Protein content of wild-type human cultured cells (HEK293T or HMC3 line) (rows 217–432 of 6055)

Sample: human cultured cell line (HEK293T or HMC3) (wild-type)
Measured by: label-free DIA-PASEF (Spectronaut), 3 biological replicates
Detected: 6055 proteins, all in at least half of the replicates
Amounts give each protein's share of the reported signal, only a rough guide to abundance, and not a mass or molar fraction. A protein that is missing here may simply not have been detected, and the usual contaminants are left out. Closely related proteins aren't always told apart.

gene,description,share (%)
RPS20,Small ribosomal subunit protein uS10,0.075
GDI2,Rab GDP dissociation inhibitor beta,0.074
PSAT1,Phosphoserine aminotransferase,0.074
H1-3,Histone H1.3,0.074
UCHL1,Ubiquitin carboxyl-terminal hydrolase isozyme L1,0.074
YWHAB,14-3-3 protein beta/alpha,0.073
SUB1,Activated RNA polymerase II transcriptional coactivator p15,0.073
PDIA4,Protein disulfide-isomerase A4,0.072
PHB1,Prohibitin 1,0.072
PSMC3,26S proteasome regulatory subunit 6A,0.071
FUBP1,Far upstream element-binding protein 1,0.071
NPM3,Nucleoplasmin-3,0.07
PSMA7,Proteasome subunit alpha type-7,0.07
PCBP1,Poly(rC)-binding protein 1,0.07
IPO5,Importin-5,0.07
AARS1,"Alanine--tRNA ligase, cytoplasmic",0.07
DDX3X,ATP-dependent RNA helicase DDX3X,0.069
CAD,Multifunctional protein CAD,0.069
PTMA,Prothymosin alpha,0.069
UBE2V1,Ubiquitin-conjugating enzyme E2 variant 1,0.069
DDX39B,Spliceosome RNA helicase DDX39B,0.069
PSME3,Proteasome activator complex subunit 3,0.069
ILF2,Interleukin enhancer-binding factor 2,0.069
RAB11B,Ras-related protein Rab-11B,0.069
PGD,"6-phosphogluconate dehydrogenase, decarboxylating",0.069
CLIC1,Chloride intracellular channel protein 1,0.068
PDIA6,Protein disulfide-isomerase A6,0.068
ANP32B,Acidic leucine-rich nuclear phosphoprotein 32 family member B,0.068
GPI,Glucose-6-phosphate isomerase,0.068
BSG,Basigin,0.067
TPM4,Tropomyosin alpha-4 chain,0.066
RUVBL1,RuvB-like 1,0.066
HNRNPR,Heterogeneous nuclear ribonucleoprotein R,0.066
CANX,Calnexin,0.066
FLNA,Filamin-A,0.066
ALYREF,THO complex subunit 4,0.066
RPN1,Dolichyl-diphosphooligosaccharide--protein glycosyltransferase subunit 1,0.065
EIF4G1,Eukaryotic translation initiation factor 4 gamma 1,0.065
PARK7,Parkinson disease protein 7,0.065
YARS1,"Tyrosine--tRNA ligase, cytoplasmic",0.064
SNRPD2,Small nuclear ribonucleoprotein Sm D2,0.064
TAGLN2,Transgelin-2,0.064
P4HB,Protein disulfide-isomerase,0.064
RPL35A,Large ribosomal subunit protein eL33,0.064
DDX1,ATP-dependent RNA helicase DDX1,0.064
PHB2,Prohibitin-2,0.063
RAB6A,Ras-related protein Rab-6A,0.063
YWHAG,14-3-3 protein gamma,0.063
FABP5,Fatty acid-binding protein 5,0.063
FEN1,Flap endonuclease 1,0.063
FKBP4,Peptidyl-prolyl cis-trans isomerase FKBP4,0.063
PPP2R1A,Serine/threonine-protein phosphatase 2A 65 kDa regulatory subunit A alpha isoform,0.063
ELAVL1,ELAV-like protein 1,0.062
SUMO2,Small ubiquitin-related modifier 2,0.062
FBL,rRNA 2'-O-methyltransferase fibrillarin,0.062
IGF2BP1,Insulin-like growth factor 2 mRNA-binding protein 1,0.062
SNRNP70,U1 small nuclear ribonucleoprotein 70 kDa,0.062
TBCA,Tubulin-specific chaperone A,0.062
MTHFD1,"C-1-tetrahydrofolate synthase, cytoplasmic",0.061
ILF3,Interleukin enhancer-binding factor 3,0.061
EIF6,Eukaryotic translation initiation factor 6,0.061
TRIM28,Transcription intermediary factor 1-beta,0.061
PPIB,Peptidyl-prolyl cis-trans isomerase B,0.061
HMGB1,High mobility group protein B1,0.06
EWSR1,RNA-binding protein EWS,0.06
SRM,Spermidine synthase,0.06
YWHAH,14-3-3 protein eta,0.06
RARS1,"Arginine--tRNA ligase, cytoplasmic",0.06
RAB1A,Ras-related protein Rab-1A,0.059
SRSF2,Serine/arginine-rich splicing factor 2,0.059
SF3B2,Splicing factor 3B subunit 2,0.059
APRT,Adenine phosphoribosyltransferase,0.059
XRCC5,X-ray repair cross-complementing protein 5,0.059
NASP,Nuclear autoantigenic sperm protein,0.058
COPS3,COP9 signalosome complex subunit 3,0.058
MACROH2A1,Core histone macro-H2A.1,0.058
CBX3,Chromobox protein homolog 3,0.058
PPP1CA,Serine/threonine-protein phosphatase PP1-alpha catalytic subunit,0.058
RCC2,Protein RCC2,0.057
EDF1,Endothelial differentiation-related factor 1,0.057
IPO4,Importin-4,0.057
ADSS2,Adenylosuccinate synthetase isozyme 2,0.056
DPYSL5,Dihydropyrimidinase-related protein 5,0.056
HMGB3,High mobility group protein B3,0.056
SRSF9,Serine/arginine-rich splicing factor 9,0.056
PEBP1,Phosphatidylethanolamine-binding protein 1,0.055
RBBP7,Histone-binding protein RBBP7,0.055
RAB7A,Ras-related protein Rab-7a,0.055
RPL28,Large ribosomal subunit protein eL28,0.055
UBE2N,Ubiquitin-conjugating enzyme E2 N,0.055
PSMA1,Proteasome subunit alpha type-1,0.054
EIF3G,Eukaryotic translation initiation factor 3 subunit G,0.054
AIFM1,"Apoptosis-inducing factor 1, mitochondrial",0.054
PPA1,Inorganic pyrophosphatase,0.054
EIF2S1,Eukaryotic translation initiation factor 2 subunit 1,0.054
CLTA,Clathrin light chain A,0.054
RPL18A,Large ribosomal subunit protein eL20,0.054
RHOA,Transforming protein RhoA,0.054
PSMC1,26S proteasome regulatory subunit 4,0.054
SNRNP200,U5 small nuclear ribonucleoprotein 200 kDa helicase,0.053
FARSA,Phenylalanine--tRNA ligase alpha subunit,0.053
CSTB,Cystatin-B,0.053
PSMB1,Proteasome subunit beta type-1,0.053
LMNB1,Lamin-B1,0.053
NUDC,Nuclear migration protein nudC,0.053
RPL3,Large ribosomal subunit protein uL3,0.053
OAT,"Ornithine aminotransferase, mitochondrial",0.052
ARF1,ADP-ribosylation factor 1,0.052
RPS26,Small ribosomal subunit protein eS26,0.052
RPL36A,Large ribosomal subunit protein eL42,0.052
SF3B3,Splicing factor 3B subunit 3,0.052
APEX1,DNA repair nuclease/redox regulator APEX1,0.052
CSE1L,Exportin-2,0.051
HPRT1,Hypoxanthine-guanine phosphoribosyltransferase,0.051
RPS21,Small ribosomal subunit protein eS21,0.051
EIF3A,Eukaryotic translation initiation factor 3 subunit A,0.051
GART,Trifunctional purine biosynthetic protein adenosine-3,0.051
RPL38,Large ribosomal subunit protein eL38,0.05
ASNS,Asparagine synthetase [glutamine-hydrolyzing],0.05
SNRPA1,U2 small nuclear ribonucleoprotein A',0.05
LSM2,U6 snRNA-associated Sm-like protein LSm2,0.05
STOML2,"Stomatin-like protein 2, mitochondrial",0.05
DKFZp666I134,protein disulfide-isomerase,0.05
SFXN1,Sideroflexin-1,0.05
H3-7,Histone H3-7,0.05
RFWD3,E3 ubiquitin-protein ligase RFWD3,0.049
RDX,Radixin,0.049
PSMB6,Proteasome subunit beta type-6,0.049
EIF3C,Eukaryotic translation initiation factor 3 subunit C,0.049
CAP1,Adenylyl cyclase-associated protein,0.049
LSM3,U6 snRNA-associated Sm-like protein LSm3,0.049
CDC37,Hsp90 co-chaperone Cdc37,0.049
ACTN1,Alpha-actinin-1,0.049
OLA1,Obg-like ATPase 1,0.049
PRIM1,DNA primase small subunit,0.048
EIF1,Eukaryotic translation initiation factor 1,0.048
JPT2,Jupiter microtubule associated homolog 2,0.048
PABPN1,Polyadenylate-binding protein 2,0.048
ERH,Enhancer of rudimentary homolog,0.048
CSDE1,Cold shock domain-containing protein E1,0.047
RPS15A,Small ribosomal subunit protein uS8,0.047
G3BP1,Ras GTPase-activating protein-binding protein 1,0.047
MYH9,Myosin-9,0.047
PSMD11,26S proteasome non-ATPase regulatory subunit 11,0.047
GLRX3,Glutaredoxin-3,0.047
VDAC2,Non-selective voltage-gated ion channel VDAC2,0.047
STRAP,Serine-threonine kinase receptor-associated protein,0.047
RBM39,RNA-binding protein 39,0.047
EIF3I,Eukaryotic translation initiation factor 3 subunit I,0.047
ATIC,Bifunctional purine biosynthesis protein ATIC,0.047
PRPS1,Ribose-phosphate pyrophosphokinase 1,0.046
MCM5,DNA replication licensing factor MCM5,0.046
LRPPRC,"Leucine-rich PPR motif-containing protein, mitochondrial",0.046
PSMA5,Proteasome subunit alpha type-5,0.046
VDAC1,Non-selective voltage-gated ion channel VDAC1,0.045
MYL12B/MYL12A,Myosin regulatory light chain 12B,0.045
RAB5C,Ras-related protein Rab-5C,0.045
B4DLN1,"cDNA FLJ60124, highly similar to Mitochondrial dicarboxylate carrier",0.045
CTPS1,CTP synthase 1,0.045
SF3B1,Splicing factor 3B subunit 1,0.045
DARS1,"Aspartate--tRNA ligase, cytoplasmic",0.045
UBE2M,NEDD8-conjugating enzyme Ubc12,0.045
ABCE1,ATP-binding cassette sub-family E member 1,0.045
EIF3B,Eukaryotic translation initiation factor 3 subunit B,0.045
EEF1E1,Eukaryotic translation elongation factor 1 epsilon-1,0.044
EIF4H,Eukaryotic translation initiation factor 4H,0.044
DDX21,Nucleolar RNA helicase 2,0.044
HDGF,Hepatoma-derived growth factor,0.044
GARS1,Glycine--tRNA ligase,0.044
GSTO1,Glutathione S-transferase omega-1,0.044
CAND1,Cullin-associated NEDD8-dissociated protein 1,0.044
HSP90AB4P,Putative heat shock protein HSP 90-beta 4,0.044
FKBP3,Peptidyl-prolyl cis-trans isomerase FKBP3,0.044
HSPH1,Heat shock protein 105 kDa,0.043
MACROH2A2,Core histone macro-H2A.2,0.043
SRSF10,Serine/arginine-rich splicing factor 10,0.043
AHSA1,Activator of 90 kDa heat shock protein ATPase homolog 1,0.043
HSD17B10,3-hydroxyacyl-CoA dehydrogenase type-2,0.043
HDAC1,Histone deacetylase 1,0.043
CBS,Cystathionine beta-synthase,0.043
SUGT1,Protein SGT1 homolog,0.043
GTF2I,General transcription factor II-I,0.043
MAPRE1,Microtubule-associated protein RP/EB family member 1,0.043
MARS1,"Methionine--tRNA ligase, cytoplasmic",0.043
TMPO,"Lamina-associated polypeptide 2, isoforms beta/gamma",0.043
MCM7,DNA replication licensing factor MCM7,0.043
LTA4H,Leukotriene A-4 hydrolase,0.043
BOLA2,BolA-like protein 2,0.042
RPL32,Large ribosomal subunit protein eL32,0.042
ATP1A1,Sodium/potassium-transporting ATPase subunit alpha-1,0.042
KHDRBS1,"KH domain-containing, RNA-binding, signal transduction-associated protein 1",0.042
IARS1,"Isoleucine--tRNA ligase, cytoplasmic",0.042
PRKDC,DNA-dependent protein kinase catalytic subunit,0.042
SARNP,SAP domain-containing ribonucleoprotein,0.042
ERP29,Endoplasmic reticulum resident protein 29,0.042
SLC1A5,Neutral amino acid transporter B(0),0.041
ALDOC,Fructose-bisphosphate aldolase C,0.041
DCTPP1,dCTP pyrophosphatase 1,0.041
ATP5PD,"ATP synthase peripheral stalk subunit d, mitochondrial",0.041
RBM8A,RNA-binding protein 8A,0.041
WDR77,Methylosome protein WDR77,0.041
TOP1,DNA topoisomerase 1,0.041
ESD,S-formylglutathione hydrolase,0.041
RBM14,RNA-binding protein 14,0.041
SUPT16H,FACT complex subunit SPT16,0.04
API5,Apoptosis inhibitor 5,0.04
CAPZB,F-actin-capping protein subunit beta,0.04
CAPRIN1,Caprin-1,0.04
PLCL2,Inactive phospholipase C-like protein 2,0.04
NOP2,28S rRNA (cytosine(4447)-C(5))-methyltransferase,0.04
PUF60,Poly(U)-binding-splicing factor PUF60,0.04
PDHA1,"Pyruvate dehydrogenase E1 component subunit alpha, somatic form, mitochondrial",0.04
TUBA1C,Tubulin alpha-1C chain,0.04
HNRNPF,Heterogeneous nuclear ribonucleoprotein F,0.04
COX7A2,"Cytochrome c oxidase subunit 7A2, mitochondrial",0.04
TOMM6,Mitochondrial import receptor subunit TOM6 homolog,0.04